== Caenorhabditis elegans lst-4 (Sorting nexin lst-4) ==

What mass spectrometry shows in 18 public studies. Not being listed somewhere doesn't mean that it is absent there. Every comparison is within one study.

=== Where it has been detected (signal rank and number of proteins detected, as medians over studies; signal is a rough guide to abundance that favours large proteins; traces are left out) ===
- young adult: #1900 of 5200 (2 studies, 1600 to 2200)
- embryo: #1100 of 1900 (1 study)
- whole animal: #2400 of 5000 (3 studies, 2200 to 2400)
- whole organism: #2400 of 4800 (4 studies, 2000 to 3100)
- L4 larva: #2700 of 6000 (1 study)
- whole body: #2700 of 5200 (5 studies, 2200 to 2900)
- gravid adult: #2200 of 3400 (1 study)

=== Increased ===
- day 6 vs day 0, wild type [insoluble protein aggregates from Caenorhabditis elegans]: 1.5× (n=3)
- added Hsp17 vs no added chaperone [soluble fraction of lysate from non-synchronized hsp-17 deletion Caenorhabditis elegans heated at 37 °C]: 1.6× (n=4)
- added Sip1 vs no added chaperone [soluble fraction of lysate from non-synchronized hsp-17 deletion Caenorhabditis elegans heated at 37 °C]: 2.2× (n=4)
- added Hsp16.2 vs no added chaperone [insoluble fraction of lysate from non-synchronized hsp-17 deletion Caenorhabditis elegans heated at 37 °C]: 10× (n=4)
- cisplatin (300 ug/ml, 6 h) vs untreated, in sek-1 mutants [1-day-old adult Caenorhabditis elegans sek-1 mutant worms]: 1.4× (n=4)

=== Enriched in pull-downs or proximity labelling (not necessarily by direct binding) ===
- Sip1 pull-down vs pre-immune serum control, at 20 °C [antiserum co-immunoprecipitations from lysate of mixed-stage Caenorhabditis elegans worms]: quantified only in Sip1 20 °C (n=3)
- Hsp16.2 pull-down vs pre-immune serum control, at 20 °C [antiserum co-immunoprecipitations from lysate of mixed-stage Caenorhabditis elegans worms]: quantified only in Hsp16.2 20 °C (n=3)